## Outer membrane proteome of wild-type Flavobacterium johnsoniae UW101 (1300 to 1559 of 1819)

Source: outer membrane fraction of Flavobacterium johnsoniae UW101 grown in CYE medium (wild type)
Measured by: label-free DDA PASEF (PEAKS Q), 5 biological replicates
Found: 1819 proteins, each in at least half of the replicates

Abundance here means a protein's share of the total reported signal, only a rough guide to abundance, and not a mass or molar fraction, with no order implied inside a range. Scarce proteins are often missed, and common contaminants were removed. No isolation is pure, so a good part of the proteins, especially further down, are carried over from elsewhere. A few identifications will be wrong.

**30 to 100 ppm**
Fjoh_0009 (2-keto-4-methylthiobutyrate aminotransferase)
Fjoh_0141 (Branched chain amino acid: 2-keto-4-methylthiobutyrate aminotransferase)
Fjoh_0168 (Aldo/keto reductase)
Fjoh_0171 (Glycosidase)
Fjoh_0196 (Phage shock protein C, PspC)
Fjoh_1109 (Histidine ammonia-lyase)
Fjoh_1608 (Peptidyl-dipeptidase Dcp)
Fjoh_1717 (Peptidase family S33)
Fjoh_1747 (Aminotransferase)
Fjoh_1836 (DUF6268 domain-containing protein)
Fjoh_2135 (DoxX family protein)
Fjoh_2344 (Glutamine synthetase)
Fjoh_2385 (Antitoxin component YwqK of YwqJK toxin-antitoxin module)
Fjoh_2939 (Efflux transporter, RND family, MFP subunit)
Fjoh_3075 (Type II restriction enzyme)
Fjoh_3319 (Luciferase family protein)
Fjoh_3403 (Aspartate ammonia-lyase)
Fjoh_3720 (Transcriptional regulator, XRE family)
Fjoh_3728 (Uncharacterized protein)
Fjoh_4154 (Uncharacterized protein)
Fjoh_4229 (DUF4861 domain-containing protein)
Fjoh_4257 (Transcriptional regulator, LacI family)
Fjoh_4337 (Uncharacterized protein with a von Willebrand factor type A (VWA) domain-like protein)
Fjoh_4466 (Thioredoxin family protein)
Fjoh_4504 (Phosphomannomutase)
Fjoh_4532 (NAD(P)H dehydrogenase (Quinone))
Fjoh_4626 (DUF4202 domain-containing protein)
Fjoh_4759 (DUF4251 domain-containing protein)
kbl (2-amino-3-ketobutyrate coenzyme A ligase)
murF (UDP-N-acetylmuramoyl-tripeptide--D-alanyl-D-alanine ligase)
obg (GTPase Obg)

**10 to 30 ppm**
aroA (3-phosphoshikimate 1-carboxyvinyltransferase)
atpE (ATP synthase subunit c)
ctaB (Protoheme IX farnesyltransferase)
fcl (GDP-L-fucose synthase)
fda (Fructose-bisphosphate aldolase class 1)
Fjoh_0006 (Protein tyrosine phosphatase)
Fjoh_0056 (Putative transcriptional regulator, MerR family)
Fjoh_0083 (Periplasmic binding protein)
Fjoh_0101 (DUF2892 domain-containing protein)
Fjoh_0107 (PepSY_like domain-containing protein)
Fjoh_0205 (Dihydrodipicolinate reductase)
Fjoh_0209 (Peptidase family S54, Rhomboid family protein)
Fjoh_0313 (GDP-Fuc: alpha-L-fucosyltransferase-like protein Glycosyltransferase family 11)
Fjoh_0347 (Nucleotidyl transferase)
Fjoh_0359 (NAD-dependent epimerase/dehydratase)
Fjoh_0448 (Candidate beta-glycosyltransferase Glycosyltransferase family 2)
Fjoh_0450 (ABC transporter related)
Fjoh_0456 (Chalcone_isomerase domain-containing protein)
Fjoh_0497 (Helix-turn-helix-domain containing protein, AraC type)
Fjoh_0503 (DUF748 domain-containing protein)
Fjoh_0516 (Aminotransferase)
Fjoh_0522 (Ribonucleoside-diphosphate reductase)
Fjoh_0544 (Two component transcriptional regulator, winged helix family)
Fjoh_0554 (Candidate GDP-Man: lipid-phosphate beta-mannosyltransferase Glycosyltransferase family 2)
Fjoh_0578 (Sodium/hydrogen exchanger)
Fjoh_0595 (Metallophosphoesterase)
Fjoh_0596 (6-carboxy-5,6,7,8-tetrahydropterin synthase)
Fjoh_0637 (Histidine kinase)
Fjoh_0638 (Two component, sigma54 specific, transcriptional regulator, Fis family)
Fjoh_0696 (PDDEXK_1 domain-containing protein)
Fjoh_0701 (Roadblock/LC7 family protein)
Fjoh_0711 (Hypothetical lipoprotein)
Fjoh_0716 (VWFA domain-containing protein)
Fjoh_0719 (BatA-like protein)
Fjoh_0720 (BatB-like protein)
Fjoh_0730 (ATP-dependent exonuclease)
Fjoh_0740 (Arsenate reductase and related)
Fjoh_0745 (Nicotinamide phosphoribosyltransferase)
Fjoh_0752 (Uncharacterized protein)
Fjoh_0781 (RagB/SusD domain protein)
Fjoh_0864 (OmpA/MotB domain protein)
Fjoh_0865 (Uncharacterized protein)
Fjoh_0866 (Ferritin)
Fjoh_0871 (Peptidase family M28)
Fjoh_0873 (Transcriptional regulator, LysR family)
Fjoh_0879 (Nucleoside recognition domain protein)
Fjoh_0897 (Ankyrin)
Fjoh_0898 (Ankyrin)
Fjoh_0916 (Uncharacterized protein)
Fjoh_0924 (BrxA/BrxB family bacilliredoxin)
Fjoh_0972 (Carboxyl-terminal processing peptidase-3)
Fjoh_0974 (Hypothetical lipoprotein)
Fjoh_0989 (1-acyl-sn-glycerol-3-phosphate acyltransferase)
Fjoh_1014 (7,8-dihydroneopterin aldolase)
Fjoh_1025 (GH3 auxin-responsive promoter)
Fjoh_1029 (Chain length determinant protein)
Fjoh_1110 (Tryptophan halogenase)
Fjoh_1165 (NADH:flavin oxidoreductase/NADH oxidase)
Fjoh_1179 (Beta-lactamase)
Fjoh_1183 (NADPH-dependent FMN reductase)
Fjoh_1211 (Hypothetical lipoprotein)
Fjoh_1229 (LemA family protein)
Fjoh_1249 (Alkyl hydroperoxide reductase/ Thiol specific antioxidant/ Mal allergen)
Fjoh_1252 (PepSY-associated TM helix domain protein)
Fjoh_1265 (Transcriptional regulator, TetR family)
Fjoh_1282 (Transcriptional regulator, LysR family)
Fjoh_1318 (Alanine racemase)
Fjoh_1343 (Thioredoxin)
Fjoh_1370 (bPH_3 domain-containing protein)
Fjoh_1410 (PKD domain containing protein)
Fjoh_1413 (LPS export ABC transporter periplasmic protein LptC)
Fjoh_1421 (Amino acid/peptide transporter)
Fjoh_1451 (TonB-dependent receptor)
Fjoh_1457 (Cell shape-determining protein MreC)
Fjoh_1482 (Deoxynucleoside kinase)
Fjoh_1494 (Aspartate kinase)
Fjoh_1495 (OsmC family protein)
Fjoh_1506 (Precorrin-2 dehydrogenase)
Fjoh_1548 (AsmA family protein)
Fjoh_1549 (tRNA--hydroxylase)
Fjoh_1559 (Two component regulator three Y domain protein)
Fjoh_1581 (Globin)
Fjoh_1659 (Cytochrome c oxidase, subunit III)
Fjoh_1672 (Efflux transporter, RND family, MFP subunit)
Fjoh_1699 (Peptidase family S33-like protein)
Fjoh_1897 (GSCFA domain-containing protein)
Fjoh_1899 (Translocation and assembly module TamB C-terminal domain-containing protein)
Fjoh_1909 (D-isomer specific 2-hydroxyacid dehydrogenase, NAD-binding)
Fjoh_1921 (Hypothetical lipoprotein)
Fjoh_1930 (Amino acid permease-associated region)
Fjoh_1949 (PpiC-type peptidyl-prolyl cis-trans isomerase)
Fjoh_1950 (ATPase associated with various cellular activities, AAA_3)
Fjoh_1968 (Transcriptional regulator, XRE family)
Fjoh_1972 (Beta-barrel porin-2, OmpL-like. bbp2)
Fjoh_1983 (Luciferase family protein)
Fjoh_2042 (Candidate beta-glycosidase Glycoside hydrolase family 3)
Fjoh_2085 (Putative signal transduction histidine kinase)
Fjoh_2117 (Alkyl hydroperoxide reductase/ Thiol specific antioxidant/ Mal allergen)
Fjoh_2129 (D-lactate dehydrogenase (Cytochrome))
Fjoh_2130 (Amino acid permease-associated region)
Fjoh_2168 (L-Ala-D/L-amino acid epimerase)
Fjoh_2169 (DUF4421 domain-containing protein)
Fjoh_2199 (DNA-binding protein)
Fjoh_2219 (Hypothetical lipoprotein)
Fjoh_2277 (DUF1573 domain-containing protein)
Fjoh_2403 (dITP/XTP pyrophosphatase)
Fjoh_2450 (Conserved hypothetical membrane protein)
Fjoh_2483 (Transcriptional regulator, HxlR family)
Fjoh_2506 (DUF1003 domain-containing protein)
Fjoh_2515 (Candidate beta-D-/alpha-L glycosyltransferase Glycosyltransferase family 2)
Fjoh_2517 (Candidate alpha-glycosyltransferase Glycosyltransferase family 4)
Fjoh_2524 (2,3,4,5-tetrahydropyridine-2,6-dicarboxylate N-succinyltransferase)
Fjoh_2546 (Propionyl-CoA carboxylase)
Fjoh_2605 (NUDIX hydrolase)
Fjoh_2640 (AAA ATPase, central domain protein)
Fjoh_2679 (Hypothetical lipoprotein)
Fjoh_2743 (Sugar-phosphate nucleotidyl transferase)
Fjoh_2752 (ECF subfamily RNA polymerase sigma-24 subunit)
Fjoh_2787 (Tetratricopeptide TPR_2 repeat protein)
Fjoh_2797 (SnoaL-like domain-containing protein)
Fjoh_2804 (Peptidase family M14-like protein)
Fjoh_2850 (DEAD/DEAH box helicase domain protein)
Fjoh_2861 (Acetolactate synthase small subunit)
Fjoh_2862 (Acetolactate synthase)
Fjoh_2867 (Peptidase family M1, membrane alanine aminopeptidase)
Fjoh_2879 (Histidine kinase)
Fjoh_2880 (Two component transcriptional regulator, winged helix family)
Fjoh_2906 (Response regulator receiver protein)
Fjoh_2909 (Alanine dehydrogenase)
Fjoh_2918 (DNA polymerase III, delta subunit)
Fjoh_2946 (Anti-sigma K factor RskA C-terminal domain-containing protein)
Fjoh_2992 (Transcriptional regulator, AraC family)
Fjoh_3071 (Hypothetical lipoprotein)
Fjoh_3074 (Heavy metal translocating P-type ATPase)
Fjoh_3147 (Amino acid permease-associated region)
Fjoh_3273 (Hypothetical lipoprotein)
Fjoh_3300 (Spermine/spermidine N-acetyltransferase)
Fjoh_3307 (Glucose sorbosone dehydrogenase)
Fjoh_3350 (OMP_b-brl_2 domain-containing protein)
Fjoh_3355 (Response regulator receiver sensor/signal transduction histidine kinase)
Fjoh_3360 (PAS/PAC sensor signal transduction histidine kinase)
Fjoh_3381 (Outer membrane protein beta-barrel domain-containing protein)
Fjoh_3387 (Predicted acyltransferase 3)
Fjoh_3433 (Aminotransferase)
Fjoh_3445 (Helix-turn-helix domain protein)
Fjoh_3465 (DNA repair protein RecN)
Fjoh_3466 (DUF4835 family protein)
Fjoh_3488 (Nicotinate-nucleotide diphosphorylase (carboxylating))
Fjoh_3498 (Nucleotide modification associated domain-containing protein)
Fjoh_3533 (ApeA N-terminal domain-containing protein)
Fjoh_3574 (Restriction endonuclease type IV Mrr domain-containing protein)
Fjoh_3614 (Uncharacterized protein)
Fjoh_3635 (Lipoprotein)
Fjoh_3640 (Zeta_toxin domain-containing protein)
Fjoh_3739 (Transcriptional regulator, AraC family)
Fjoh_3879 (Lipolytic enzyme, G-D-S-L family)
Fjoh_3880 (Candidate beta-xylosidase/alpha-L-arabinofuranosidase Glycoside hydrolase family 43)
Fjoh_3920 (TonB-dependent transporter Oar-like beta-barrel domain-containing protein)
Fjoh_3945 (SusC-like TonB-dependent receptor)
Fjoh_4043 (PfkB domain protein)
Fjoh_4073 (DUF4272 domain-containing protein)
Fjoh_4082 (Hypothetical lipoprotein)
Fjoh_4094 (RagB/SusD domain protein)
Fjoh_4132 (Efflux transporter, RND family, MFP subunit)
Fjoh_4143 (AAA ATPase, central domain protein)
Fjoh_4187 (DUF4861 domain-containing protein)
Fjoh_4207 (DUF1508 domain-containing protein)
Fjoh_4250 (Candidate d-4,5-unsaturated beta-glycuronidase Glycoside hydrolase family 105)
Fjoh_4279 (Short-chain dehydrogenase/reductase SDR)
Fjoh_4322 (G:T/U mismatch-specific DNA glycosylase-like protein)
Fjoh_4393 (Site-specific DNA-methyltransferase (adenine-specific))
Fjoh_4476 (Zeta_toxin domain-containing protein)
Fjoh_4482 (Heavy metal efflux pump, CzcA family)
Fjoh_4517 (16S rRNA (Guanine(966)-N(2))-methyltransferase RsmD)
Fjoh_4531 (DNA polymerase III subunit gamma/tau)
Fjoh_4547 (Phosphoribosyltransferase)
Fjoh_4564 (Two component transcriptional regulator, LytTR family)
Fjoh_4572 (Arginase/agmatinase/formiminoglutamase)
Fjoh_4598 (AI-2E family transporter)
Fjoh_4659 (Dienelactone hydrolase)
Fjoh_4675 (NUMOD4 domain protein)
Fjoh_4699 (Zn-dependent hydrolase of the beta-lactamase fold-like protein)
Fjoh_4713 (Aldehyde dehydrogenase)
Fjoh_4767 (Transcriptional regulator, LysR family)
Fjoh_4805 (Major facilitator superfamily MFS_1)
Fjoh_4806 (Uncharacterized conserved protein UCP016719)
Fjoh_4807 (Beta-lactamase)
Fjoh_4810 (Candidate esterase Carbohydrate esterase family 1)
Fjoh_4843 (Hypothetical lipoprotein)
Fjoh_4901 (Transcriptional regulator, TetR family)
Fjoh_4908 (Two component transcriptional regulator, LytTR family)
Fjoh_4922 (Plasmid pRiA4b Orf3-like domain-containing protein)
Fjoh_4987 (Exonuclease, RNase T and DNA polymerase III)
frr (Ribosome-recycling factor)
gldH (Gliding motility lipoprotein GldH)
hemE (Uroporphyrinogen decarboxylase)
hisB (Histidine biosynthesis bifunctional protein HisB)
hisS (Histidine--tRNA ligase)
hutU (Urocanate hydratase)
ilvA (L-threonine dehydratase)
ilvD (Dihydroxy-acid dehydratase)
kynU (Kynureninase)
lpxD (UDP-3-O-acylglucosamine N-acyltransferase)
menA (1,4-dihydroxy-2-naphthoate octaprenyltransferase)
menB (1,4-dihydroxy-2-naphthoyl-CoA synthase)
menG (Demethylmenaquinone methyltransferase)
miaB (tRNA-2-methylthio-N(6)-dimethylallyladenosine synthase)
mnmA (tRNA-specific 2-thiouridylase MnmA)
mnmE (tRNA modification GTPase MnmE)
murB (UDP-N-acetylenolpyruvoylglucosamine reductase)
mutL (DNA mismatch repair protein MutL)
ndk (Nucleoside diphosphate kinase)
pcm (Protein-L-isoaspartate O-methyltransferase)
pdxJ (Pyridoxine 5'-phosphate synthase)
proC (Pyrroline-5-carboxylate reductase)
purE (N5-carboxyaminoimidazole ribonucleotide mutase)
pyrD (Dihydroorotate dehydrogenase (quinone))
radA (DNA repair protein RadA)
ribH (6,7-dimethyl-8-ribityllumazine synthase)
rlpA (Probable endolytic peptidoglycan transglycosylase RlpA)
rsmI (Ribosomal RNA small subunit methyltransferase I)
ruvB (Holliday junction branch migration complex subunit RuvB)
sprE
tgt (Queuine tRNA-ribosyltransferase)
trmH (tRNA (guanosine(18)-2'-O)-methyltransferase)
trpC (Indole-3-glycerol phosphate synthase)
trpD (Anthranilate phosphoribosyltransferase)
uvrB (UvrABC system protein B)
uxaC (Uronate isomerase)